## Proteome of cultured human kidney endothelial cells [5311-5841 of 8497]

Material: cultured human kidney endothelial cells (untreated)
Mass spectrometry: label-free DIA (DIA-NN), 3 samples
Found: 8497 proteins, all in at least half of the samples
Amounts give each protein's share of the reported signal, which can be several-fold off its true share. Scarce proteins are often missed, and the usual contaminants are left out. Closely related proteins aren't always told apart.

E2F4 [Q16254]	10 ppm
FAM168A [Q92567]	10 ppm
TSPAN18 [Q96SJ8]	10 ppm
MCCC1 [Q96RQ3]	10 ppm
CAPN5 [O15484]	10 ppm
TMEM209 [Q96SK2]	10 ppm
C1R [P00736]	10 ppm
MON1A [Q86VX9]	10 ppm
ARL10 [Q8N8L6]	10 ppm
GEMIN7 [Q9H840]	10 ppm
TARS2 [Q9BW92]	10 ppm
TMEM259 [Q4ZIN3]	10 ppm
PARP9 [Q8IXQ6]	10 ppm
KLHL5 [Q96PQ7]	10 ppm
NBN [O60934]	10 ppm
ZMYM3 [Q14202]	10 ppm
USP27X/USP22 [A6NNY8]	9.9 ppm
TRIM56 [Q9BRZ2]	9.9 ppm
EPB41L1 [Q9H4G0]	9.9 ppm
STK38L [Q9Y2H1]	9.9 ppm
ZFYVE21 [Q9BQ24]	9.9 ppm
MCUB [Q9NWR8]	9.9 ppm
ADAMTS18 [Q8TE60]	9.9 ppm
RAB27B/RAB27A [O00194]	9.9 ppm
SLC38A2 [Q96QD8]	9.9 ppm
GRAMD1A [Q96CP6]	9.9 ppm
SLC2A6 [Q9UGQ3]	9.9 ppm
IPO13 [O94829]	9.9 ppm
PTEN [P60484]	9.9 ppm
TAB2 [Q9NYJ8]	9.9 ppm
ITGA10 [O75578]	9.9 ppm
ANKRD52 [Q8NB46]	9.9 ppm
TEP1 [Q99973]	9.9 ppm
BOLA1 [Q9Y3E2]	9.8 ppm
ZFAND2B [Q8WV99]	9.8 ppm
ALKBH6 [Q3KRA9]	9.8 ppm
USP13 [Q92995]	9.8 ppm
HOPX [Q9BPY8]	9.8 ppm
TBC1D10A [Q9BXI6]	9.8 ppm
PTP4A2 [Q12974]	9.8 ppm
PI4KB [Q9UBF8]	9.8 ppm
RGS3 [P49796]	9.8 ppm
TERF2 [Q15554]	9.8 ppm
IVNS1ABP [Q9Y6Y0]	9.8 ppm
TRAFD1 [O14545]	9.8 ppm
GABPB1 [Q06547]	9.8 ppm
PCF11 [O94913]	9.8 ppm
ARHGEF11 [O15085]	9.8 ppm
RHBDD2 [Q6NTF9]	9.8 ppm
WAPL [Q7Z5K2]	9.8 ppm
SNX11 [Q9Y5W9]	9.8 ppm
KANK1 [Q14678]	9.8 ppm
MRTFB [Q9ULH7]	9.8 ppm
TMPPE [Q6ZT21]	9.7 ppm
DTX3L [Q8TDB6]	9.7 ppm
LAMA3 [Q16787]	9.7 ppm
CDK19 [Q9BWU1]	9.7 ppm
RAB22A [Q9UL26]	9.7 ppm
PRKCD [Q05655]	9.7 ppm
GDAP1 [Q8TB36]	9.7 ppm
GEMIN6 [Q8WXD5]	9.7 ppm
PPP3CB [P16298]	9.7 ppm
TAF9/TAF9B [Q16594]	9.7 ppm
WDTC1 [Q8N5D0]	9.7 ppm
RIMOC1 [A6NDU8]	9.7 ppm
TAF6L [Q9Y6J9]	9.7 ppm
ELP4 [Q96EB1]	9.7 ppm
ODR4 [Q5SWX8]	9.7 ppm
UBR7 [Q8N806]	9.7 ppm
SLC30A9 [Q6PML9]	9.7 ppm
MTA3 [Q9BTC8]	9.6 ppm
CNOT6L [Q96LI5]	9.6 ppm
PFKFB3 [Q16875]	9.6 ppm
TRIM32 [Q13049]	9.6 ppm
MALSU1 [Q96EH3]	9.6 ppm
MTCL1 [Q9Y4B5]	9.6 ppm
VWA8 [A3KMH1]	9.6 ppm
TIMM17B [O60830]	9.6 ppm
TAMALIN [Q7Z6J2]	9.6 ppm
PPP3R1 [P63098]	9.6 ppm
FGGY [Q96C11]	9.6 ppm
ROBO1 [Q9Y6N7]	9.6 ppm
CDS2 [O95674]	9.6 ppm
EFCAB14 [O75071]	9.6 ppm
TSC22D2 [O75157]	9.6 ppm
GRB14 [Q14449]	9.6 ppm
WDR81 [Q562E7]	9.6 ppm
CDC42EP5 [Q6NZY7]	9.5 ppm
NCOA3 [Q9Y6Q9]	9.5 ppm
TRMU [O75648]	9.5 ppm
CREG1 [O75629]	9.5 ppm
CHM [P24386]	9.5 ppm
ST3GAL1 [Q11201]	9.5 ppm
URI1 [O94763]	9.5 ppm
ABHD17B [Q5VST6]	9.5 ppm
NFATC2IP [Q8NCF5]	9.5 ppm
ZFP36L1 [Q07352]	9.5 ppm
RSPRY1 [Q96DX4]	9.5 ppm
CRADD [P78560]	9.5 ppm
CENPB [P07199]	9.5 ppm
ATPAF1 [Q5TC12]	9.5 ppm
PDCD2L [Q9BRP1]	9.5 ppm
POLG2 [Q9UHN1]	9.5 ppm
GFOD2 [Q3B7J2]	9.5 ppm
AP3M2 [P53677]	9.5 ppm
CDKAL1 [Q5VV42]	9.5 ppm
MIOS [Q9NXC5]	9.5 ppm
LPCAT3 [Q6P1A2]	9.5 ppm
EPS8L2 [Q9H6S3]	9.5 ppm
ELOA [Q14241]	9.5 ppm
ZDHHC3 [Q9NYG2]	9.5 ppm
UBP1 [Q9NZI7]	9.5 ppm
ARHGAP5 [Q13017]	9.4 ppm
INIP [Q9NRY2]	9.4 ppm
GGA2 [Q9UJY4]	9.4 ppm
SLC37A4 [O43826]	9.4 ppm
CARD11 [Q9BXL7]	9.4 ppm
PRUNE2 [Q8WUY3]	9.4 ppm
HMGN5 [P82970]	9.4 ppm
MICALL2 [Q8IY33]	9.4 ppm
KLHL18 [O94889]	9.4 ppm
ATP11A [P98196]	9.4 ppm
FES [P07332]	9.4 ppm
RALBP1 [Q15311]	9.4 ppm
GATC [O43716]	9.4 ppm
GNPAT [O15228]	9.4 ppm
HLTF [Q14527]	9.4 ppm
VCAM1 [P19320]	9.4 ppm
TTC14 [Q96N46]	9.4 ppm
COPRS [Q9NQ92]	9.4 ppm
SIRPB1/SIRPA [O00241]	9.4 ppm
BRI3BP [Q8WY22]	9.4 ppm
ANAPC16 [Q96DE5]	9.4 ppm
NEK6 [Q9HC98]	9.4 ppm
NHSL3 [Q9P206]	9.4 ppm
OARD1 [Q9Y530]	9.4 ppm
C1orf198 [Q9H425]	9.4 ppm
RREB1 [Q92766]	9.4 ppm
SEPTIN4 [O43236]	9.4 ppm
CNTNAP3 [Q9BZ76]	9.4 ppm
TDP1 [Q9NUW8]	9.4 ppm
AXL [P30530]	9.4 ppm
KLHL25 [Q9H0H3]	9.3 ppm
AHR [P35869]	9.3 ppm
ATG16L1 [Q676U5]	9.3 ppm
THUMPD3 [Q9BV44]	9.3 ppm
PSMB10 [P40306]	9.3 ppm
FOXP1 [Q9H334]	9.3 ppm
ST3GAL6 [Q9Y274]	9.3 ppm
BAK1 [Q16611]	9.3 ppm
CCNH [P51946]	9.3 ppm
HAPLN3 [Q96S86]	9.3 ppm
FECH [P22830]	9.3 ppm
CIC [Q96RK0]	9.3 ppm
EFR3A [Q14156]	9.3 ppm
SLC23A2 [Q9UGH3]	9.3 ppm
SLC25A52/SLC25A51 [Q3SY17]	9.3 ppm
ORC3 [Q9UBD5]	9.3 ppm
ADARB1 [P78563]	9.3 ppm
LZTR1 [Q8N653]	9.2 ppm
TNRC6B [Q9UPQ9]	9.2 ppm
GFM2 [Q969S9]	9.2 ppm
NOA1 [Q8NC60]	9.2 ppm
NAAA [Q02083]	9.2 ppm
TARBP2 [Q15633]	9.2 ppm
FSAF1 [Q8NDD1]	9.2 ppm
THADA [Q6YHU6]	9.2 ppm
CHKA [P35790]	9.2 ppm
AP4S1 [Q9Y587]	9.2 ppm
RUFY3 [Q7L099]	9.2 ppm
SLC4A7 [Q9Y6M7]	9.2 ppm
TSPAN4 [O14817]	9.2 ppm
MGRN1 [O60291]	9.2 ppm
MEGF8 [Q7Z7M0]	9.2 ppm
NDUFV3 [P56181]	9.2 ppm
NUDT1 [P36639]	9.2 ppm
ZC3H13 [Q5T200]	9.2 ppm
CAMSAP1 [Q5T5Y3]	9.2 ppm
TDRD7 [Q8NHU6]	9.2 ppm
TDG [Q13569]	9.2 ppm
MGAT5 [Q09328]	9.2 ppm
NLRP1 [Q9C000]	9.1 ppm
PNMA1 [Q8ND90]	9.1 ppm
KCMF1 [Q9P0J7]	9.1 ppm
TMEM132A [Q24JP5]	9.1 ppm
TNFAIP3 [P21580]	9.1 ppm
ZFP36L2 [P47974]	9.1 ppm
TMLHE [Q9NVH6]	9.1 ppm
TACSTD2 [P09758]	9.1 ppm
COL6A1 [P12109]	9.1 ppm
CTCF [P49711]	9.1 ppm
TNS2 [Q63HR2]	9.1 ppm
LTBP4 [Q8N2S1]	9.1 ppm
TANGO2 [Q6ICL3]	9.1 ppm
ADGRG1 [Q9Y653]	9.1 ppm
INPP4A [Q96PE3]	9.1 ppm
CDK12 [Q9NYV4]	9.1 ppm
TRMT61B [Q9BVS5]	9.1 ppm
DGKZ [Q13574]	9.1 ppm
HEATR5B [Q9P2D3]	9.1 ppm
GFOD1 [Q9NXC2]	9.1 ppm
GK [P32189]	9.1 ppm
RIOK2 [Q9BVS4]	9.1 ppm
GPC1 [P35052]	9.1 ppm
DMAC2L [Q99766]	9.1 ppm
PLEKHG2 [Q9H7P9]	9 ppm
CTSH [P09668]	9 ppm
PHACTR2 [O75167]	9 ppm
LRCH4 [O75427]	9 ppm
NCKIPSD [Q9NZQ3]	9 ppm
ARHGAP10 [A1A4S6]	9 ppm
PEX3 [P56589]	9 ppm
WDR54 [Q9H977]	9 ppm
MED10 [Q9BTT4]	9 ppm
CADM4 [Q8NFZ8]	9 ppm
COX16 [Q9P0S2]	9 ppm
TSKU [Q8WUA8]	9 ppm
NMNAT1 [Q9HAN9]	9 ppm
KRIT1 [O00522]	9 ppm
MLXIP [Q9HAP2]	9 ppm
CTDNEP1 [O95476]	9 ppm
GMIP [Q9P107]	9 ppm
TMEM126B [Q8IUX1]	9 ppm
EDEM2 [Q9BV94]	9 ppm
NUB1 [Q9Y5A7]	9 ppm
F8 [P00451]	9 ppm, seen in 2 of 3
CHPT1 [Q8WUD6]	9 ppm
COX15 [Q7KZN9]	8.9 ppm
ASPM [Q8IZT6]	8.9 ppm
EPHA4 [P54764]	8.9 ppm
SUFU [Q9UMX1]	8.9 ppm
WDR45B [Q5MNZ6]	8.9 ppm
RNF166 [Q96A37]	8.9 ppm
USP16 [Q9Y5T5]	8.9 ppm
MLF2 [Q15773]	8.9 ppm
STK17A [Q9UEE5]	8.9 ppm
FAM20B [O75063]	8.9 ppm
AAR2 [Q9Y312]	8.9 ppm
PCMTD1 [Q96MG8]	8.9 ppm
RIN1 [Q13671]	8.9 ppm
MOSPD2 [Q8NHP6]	8.9 ppm
AKT2 [P31751]	8.9 ppm
HSD17B7 [P56937]	8.9 ppm
CHD8 [Q9HCK8]	8.9 ppm
INTS15 [Q96N11]	8.9 ppm
TTL [Q8NG68]	8.8 ppm
PRPF39 [Q86UA1]	8.8 ppm
POLD3 [Q15054]	8.8 ppm
SESTD1 [Q86VW0]	8.8 ppm
IFT122 [Q9HBG6]	8.8 ppm
MRPS14 [O60783]	8.8 ppm
CYLD [Q9NQC7]	8.8 ppm
RFLNA [Q6ZTI6]	8.8 ppm, seen in 2 of 3
PRXL2C [Q7RTV5]	8.8 ppm
INSR [P06213]	8.8 ppm
PRKAG2 [Q9UGJ0]	8.8 ppm
PEX16 [Q9Y5Y5]	8.8 ppm
AFF4 [Q9UHB7]	8.8 ppm
SH2B1 [Q9NRF2]	8.8 ppm
TASOR [Q9UK61]	8.8 ppm
PLSCR4 [Q9NRQ2]	8.8 ppm
AKT3 [Q9Y243]	8.8 ppm
MON1B [Q7L1V2]	8.8 ppm
CEP85 [Q6P2H3]	8.8 ppm
NT5DC3 [Q86UY8]	8.8 ppm
TMEM128 [Q5BJH2]	8.8 ppm
SPEN [Q96T58]	8.8 ppm
TAF10 [Q12962]	8.7 ppm
ESF1 [Q9H501]	8.7 ppm
MTMR1 [Q13613]	8.7 ppm
TTC17 [Q96AE7]	8.7 ppm
SLC1A1 [P43005]	8.7 ppm
UNC13B [O14795]	8.7 ppm
RNF25 [Q96BH1]	8.7 ppm
CCDC167 [Q9P0B6]	8.7 ppm
TCTN3 [Q6NUS6]	8.7 ppm
GDAP2 [Q9NXN4]	8.7 ppm
SIGIRR [Q6IA17]	8.7 ppm
TSTD1 [Q8NFU3]	8.7 ppm
SPIN1 [Q9Y657]	8.7 ppm
CDKN2AIPNL [Q96HQ2]	8.7 ppm
CROCC [Q5TZA2]	8.7 ppm
BCAR3 [O75815]	8.7 ppm
ZFAND6 [Q6FIF0]	8.7 ppm
TUSC3 [Q13454]	8.7 ppm
TXNIP [Q9H3M7]	8.7 ppm
RAB2B [Q8WUD1]	8.7 ppm
ZNFX1 [Q9P2E3]	8.7 ppm
FASTKD2 [Q9NYY8]	8.6 ppm
POLB [P06746]	8.6 ppm
SMARCAL1 [Q9NZC9]	8.6 ppm
ZBTB8OS [Q8IWT0]	8.6 ppm
ALAS1 [P13196]	8.6 ppm
TMEM51 [Q9NW97]	8.6 ppm
ZDHHC21 [Q8IVQ6]	8.6 ppm
DUS2 [Q9NX74]	8.6 ppm
GPAT4 [Q86UL3]	8.6 ppm
ARIH2 [O95376]	8.6 ppm
TIMM21 [Q9BVV7]	8.6 ppm
IRF2BPL [Q9H1B7]	8.6 ppm
RNF167 [Q9H6Y7]	8.6 ppm
PROSER2 [Q86WR7]	8.6 ppm
SLC39A14 [Q15043]	8.6 ppm
EPB41L5 [Q9HCM4]	8.5 ppm
STRIP2 [Q9ULQ0]	8.5 ppm
CLN3 [Q13286]	8.5 ppm
MAPKAPK3 [Q16644]	8.5 ppm
POM121 [Q96HA1]	8.5 ppm
FCHSD1 [Q86WN1]	8.5 ppm
CLK3 [P49761]	8.5 ppm
BCL2L12 [Q9HB09]	8.5 ppm
MED8 [Q96G25]	8.5 ppm
EPG5 [Q9HCE0]	8.5 ppm
PPP2R5B [Q15173]	8.5 ppm
KYAT1 [Q16773]	8.5 ppm
OSBPL11 [Q9BXB4]	8.5 ppm
USP40 [Q9NVE5]	8.5 ppm
MFGE8 [Q08431]	8.5 ppm
FRMD6 [Q96NE9]	8.4 ppm
SPPL2B [Q8TCT7]	8.4 ppm
KTI12 [Q96EK9]	8.4 ppm
TRAF2 [Q12933]	8.4 ppm
GTPBP6 [O43824]	8.4 ppm
P4HTM [Q9NXG6]	8.4 ppm
SIRT3 [Q9NTG7]	8.4 ppm
UXT [Q9UBK9]	8.4 ppm
HAUS5 [O94927]	8.4 ppm
FAM234A [Q9H0X4]	8.4 ppm
TMEM231 [Q9H6L2]	8.4 ppm
ARHGAP12 [Q8IWW6]	8.4 ppm
HECTD4 [Q9Y4D8]	8.4 ppm
ISCA2 [Q86U28]	8.4 ppm
ZSWIM8 [A7E2V4]	8.4 ppm
FAM171A1 [Q5VUB5]	8.4 ppm
CYTH2 [Q99418]	8.4 ppm
DGCR6L [Q9BY27]	8.4 ppm
MED31 [Q9Y3C7]	8.4 ppm
ZDHHC20 [Q5W0Z9]	8.4 ppm
VPS50 [Q96JG6]	8.3 ppm
MAP3K5 [Q99683]	8.3 ppm, seen in 2 of 3
HEMK2 [Q9Y5N5]	8.3 ppm
CTDSPL2 [Q05D32]	8.3 ppm
ARHGAP23 [Q9P227]	8.3 ppm
C5orf24 [Q7Z6I8]	8.3 ppm
NUP42 [O15504]	8.3 ppm
YIPF6 [Q96EC8]	8.3 ppm
SETD1A [O15047]	8.3 ppm
CHST12 [Q9NRB3]	8.3 ppm
NID2 [Q14112]	8.3 ppm
RCOR1 [Q9UKL0]	8.3 ppm
TRAPPC9 [Q96Q05]	8.3 ppm
ZNF618 [Q5T7W0]	8.3 ppm
POMK [Q9H5K3]	8.3 ppm
RHBDF1 [Q96CC6]	8.3 ppm
RAB43 [Q86YS6]	8.2 ppm
RAB24 [Q969Q5]	8.2 ppm
GCC2 [Q8IWJ2]	8.2 ppm
USP11 [P51784]	8.2 ppm
FAM133B [Q5BKY9]	8.2 ppm
UBR2 [Q8IWV8]	8.2 ppm
NCOR1 [O75376]	8.2 ppm
RNASET2 [O00584]	8.2 ppm
HIRIP3 [Q9BW71]	8.2 ppm
SH3TC1 [Q8TE82]	8.2 ppm
FAM177A1 [Q8N128]	8.2 ppm
ATF6 [P18850]	8.2 ppm
TEX30 [Q5JUR7]	8.2 ppm
SMG7 [Q92540]	8.2 ppm
PXDC1 [Q5TGL8]	8.2 ppm
TDRD3 [Q9H7E2]	8.2 ppm
WIZ [O95785]	8.2 ppm
SAMD4B [Q5PRF9]	8.2 ppm
CORO1A [P31146]	8.2 ppm
MED12 [Q93074]	8.2 ppm
KCTD21 [Q4G0X4]	8.2 ppm
MED16 [Q9Y2X0]	8.2 ppm
NME6 [O75414]	8.2 ppm
CAAP1 [Q9H8G2]	8.2 ppm
SH3PXD2A [Q5TCZ1]	8.2 ppm
NAA38 [Q9BRA0]	8.2 ppm
MAP3K7 [O43318]	8.2 ppm
ALG3 [Q92685]	8.2 ppm
MSANTD2 [Q6P1R3]	8.1 ppm
TAF8 [Q7Z7C8]	8.1 ppm
PKD2 [Q13563]	8.1 ppm
TATDN3 [Q17R31]	8.1 ppm
ANKRD13D [Q6ZTN6]	8.1 ppm
FCSK [Q8N0W3]	8.1 ppm
CDKN2C [P42773]	8.1 ppm
KLHL22 [Q53GT1]	8.1 ppm
MGME1 [Q9BQP7]	8.1 ppm
GIGYF1 [O75420]	8.1 ppm
DICER1 [Q9UPY3]	8.1 ppm
MED20 [Q9H944]	8.1 ppm
BORCS8 [Q96FH0]	8.1 ppm
CETN3 [O15182]	8.1 ppm
FBLN2 [P98095]	8.1 ppm
CD58 [P19256]	8.1 ppm
NHLRC3 [Q5JS37]	8.1 ppm
CCDC51 [Q96ER9]	8.1 ppm
ASDURF [L0R819]	8.1 ppm
CEP131 [Q9UPN4]	8.1 ppm
DPH1 [Q9BZG8]	8.1 ppm
PLEKHG5 [O94827]	8.1 ppm
FAM98C [Q17RN3]	8.1 ppm
TTC5 [Q8N0Z6]	8.1 ppm
THEM4 [Q5T1C6]	8.1 ppm
TSPYL1 [Q9H0U9]	8.1 ppm
TAF7 [Q15545]	8.1 ppm
KANK2 [Q63ZY3]	8.1 ppm
TMEM163 [Q8TC26]	8.1 ppm
PDE4D [Q08499]	8 ppm
PIKFYVE [Q9Y2I7]	8 ppm
PIGO [Q8TEQ8]	8 ppm
MARK3 [P27448]	8 ppm
PDE8A [O60658]	8 ppm
RWDD1 [Q9H446]	8 ppm
ACBD5 [Q5T8D3]	8 ppm
POLR3F [Q9H1D9]	8 ppm
MORF4L2 [Q15014]	8 ppm
TRPC4AP [Q8TEL6]	8 ppm
TRIM44 [Q96DX7]	8 ppm
CEP43 [O95684]	8 ppm
FBXO38 [Q6PIJ6]	8 ppm
ABCB10 [Q9NRK6]	8 ppm
MTMR14 [Q8NCE2]	8 ppm
CPNE7 [Q9UBL6]	8 ppm
KIAA1549L [Q6ZVL6]	8 ppm
MFN1 [Q8IWA4]	8 ppm
VARS2 [Q5ST30]	8 ppm
KDELR1 [P24390]	8 ppm
SLC9A6 [Q92581]	8 ppm
PTPRD [P23468]	7.9 ppm
SFT2D3 [Q587I9]	7.9 ppm
TUT7 [Q5VYS8]	7.9 ppm
ESM1 [Q9NQ30]	7.9 ppm
BCL7A [Q4VC05]	7.9 ppm
CCDC127 [Q96BQ5]	7.9 ppm
UTP11 [Q9Y3A2]	7.9 ppm
CACTIN [Q8WUQ7]	7.9 ppm
AGPAT1 [Q99943]	7.9 ppm
GALC [P54803]	7.9 ppm
VEZT [Q9HBM0]	7.9 ppm
WDR7 [Q9Y4E6]	7.9 ppm
PNMA2 [Q9UL42]	7.9 ppm
ROR1 [Q01973]	7.9 ppm
TAL1 [P17542]	7.9 ppm
MEN1 [O00255]	7.9 ppm
KDM5B [Q9UGL1]	7.9 ppm
ARAF [P10398]	7.9 ppm
ZNF330 [Q9Y3S2]	7.9 ppm
TPX2 [Q9ULW0]	7.9 ppm
DPY19L3 [Q6ZPD9]	7.9 ppm
ZEB1 [P37275]	7.9 ppm
KAT7 [O95251]	7.9 ppm
WBP4 [O75554]	7.9 ppm
TTC13 [Q8NBP0]	7.9 ppm
ACD [Q96AP0]	7.9 ppm
TAF5 [Q15542]	7.9 ppm
TMEM237 [Q96Q45]	7.9 ppm
MLST8 [Q9BVC4]	7.8 ppm
GMEB2 [Q9UKD1]	7.8 ppm
CYTH1 [Q15438]	7.8 ppm
SLC25A17 [O43808]	7.8 ppm
CREBBP [Q92793]	7.8 ppm
SPC25 [Q9HBM1]	7.8 ppm
MDC1 [Q14676]	7.8 ppm
NOL3 [O60936]	7.8 ppm
NEDD1 [Q8NHV4]	7.8 ppm
CASP2 [P42575]	7.8 ppm
RBMXL1 [Q96E39]	7.8 ppm
HMGN2 [P05204]	7.8 ppm
IQGAP3 [Q86VI3]	7.8 ppm
PARD3 [Q8TEW0]	7.8 ppm
SRGAP1 [Q7Z6B7]	7.8 ppm
SGSM3 [Q96HU1]	7.8 ppm
RBM41 [Q96IZ5]	7.8 ppm
MREG [Q8N565]	7.8 ppm
LMF1 [Q96S06]	7.8 ppm
NDOR1 [Q9UHB4]	7.8 ppm
KNTC1 [P50748]	7.8 ppm
RLIG1 [Q8N999]	7.8 ppm
SSBP3 [Q9BWW4]	7.7 ppm
POLRMT [O00411]	7.7 ppm
ZNF830 [Q96NB3]	7.7 ppm
RAB30 [Q15771]	7.7 ppm
PLEKHA1 [Q9HB21]	7.7 ppm
ANAPC4 [Q9UJX5]	7.7 ppm
BRD2 [P25440]	7.7 ppm
SZRD1 [Q7Z422]	7.7 ppm
C2orf49 [Q9BVC5]	7.7 ppm
CLEC3B [P05452]	7.7 ppm
HMCN1 [Q96RW7]	7.7 ppm
SIRT6 [Q8N6T7]	7.7 ppm
SEMA3D [O95025]	7.7 ppm
CCM2 [Q9BSQ5]	7.7 ppm
CERS1 [P27544]	7.7 ppm
VASH1 [Q7L8A9]	7.7 ppm
LRRC14 [Q15048]	7.7 ppm
RBM45 [Q8IUH3]	7.7 ppm
OTUD7B [Q6GQQ9]	7.7 ppm
WRAP53 [Q9BUR4]	7.7 ppm
SPC24 [Q8NBT2]	7.6 ppm
FAT4 [Q6V0I7]	7.6 ppm
ANAPC2 [Q9UJX6]	7.6 ppm
TSEN15 [Q8WW01]	7.6 ppm
WDR59 [Q6PJI9]	7.6 ppm
WAC [Q9BTA9]	7.6 ppm
METTL2B/METTL2A [Q6P1Q9]	7.6 ppm
RARS2 [Q5T160]	7.6 ppm
ATG2B [Q96BY7]	7.6 ppm
ZMYND11 [Q15326]	7.6 ppm
ASS1 [P00966]	7.6 ppm
APBA3 [O96018]	7.6 ppm
TBC1D20 [Q96BZ9]	7.6 ppm
SLC35B1 [P78383]	7.6 ppm
GNE [Q9Y223]	7.6 ppm
YRDC [Q86U90]	7.6 ppm
TMEM131 [Q92545]	7.6 ppm
SLC1A4 [P43007]	7.6 ppm
TMEM9B [Q9NQ34]	7.6 ppm
CUEDC2 [Q9H467]	7.6 ppm
TRMT6 [Q9UJA5]	7.6 ppm
NME4 [O00746]	7.6 ppm
POLR2K [P53803]	7.6 ppm
L2HGDH [Q9H9P8]	7.6 ppm
KNL1 [Q8NG31]	7.6 ppm
ETNK1 [Q9HBU6]	7.6 ppm
EHBP1 [Q8NDI1]	7.5 ppm
F2R [P25116]	7.5 ppm
TRAF7 [Q6Q0C0]	7.5 ppm